## Sus scrofa Asparagine synthetase [glutamine-hydrolyzing] (ASNS) [F6Q1M2]

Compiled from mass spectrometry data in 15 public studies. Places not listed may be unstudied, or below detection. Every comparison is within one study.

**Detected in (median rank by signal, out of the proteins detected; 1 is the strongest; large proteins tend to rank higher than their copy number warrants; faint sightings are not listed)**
IPEC-J2 cells [rank 63 of 2000 (1 study)]
IPEC-J2 cells (Sus scrofa with Salmonella enterica) [rank 72 of 2100 (1 study)]
pancreas [rank 170 of 6500 (2 studies, 100 to 230)]
pancreatic ductal organoids [rank 260 of 8300 (1 study)]
liver [rank 290 of 5600 (1 study)]
anterior pituitary cells [rank 570 of 6400 (1 study)]
jejunum (Sus scrofa domesticus with Porcine epidemic diarrhea virus) [rank 290 of 1300 (1 study)]
granulosa cells [rank 900 of 3700 (2 studies, 820 to 990)]
jejunum [rank 750 of 1300 (1 study)]
peripheral blood mononuclear cells [rank 1200 of 2800 (1 study)]
stomach fundus [rank 1100 of 2400 (1 study)]
cecum [rank 1400 of 3500 (1 study)]
duodenum [rank 1500 of 3500 (1 study)]
endometrium [rank 2000 of 5100 (1 study)]
proximal colon [rank 2100 of 3500 (1 study)]
cerebral cortex [rank 2400 of 4600 (1 study)]
longissimus dorsi muscle [rank 3400 of 5100 (1 study)]
caudate nucleus [rank 3400 of 5100 (1 study)]
lung [rank 4100 of 6100 (1 study)]

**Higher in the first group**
PEDV infection vs uninfected control — jejunum of 7-day-old piglets — 4.2-fold (n=7)

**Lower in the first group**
6 months vs 0 months old, small-body Lijiang pigs — longissimus dorsi muscle of small-body Lijiang pigs — quantified only in small 0 mo (n=3)